Propyl 4-hydroxybenzoate sulfate

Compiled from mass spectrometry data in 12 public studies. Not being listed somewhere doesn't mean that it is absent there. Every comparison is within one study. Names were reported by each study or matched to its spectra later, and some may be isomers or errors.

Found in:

- blood plasma (Homo sapiens) | 9 studies
- urine (Homo sapiens) | 2 studies
- blood serum (Homo sapiens) | 1 study
- heart (Mus musculus) | 1 study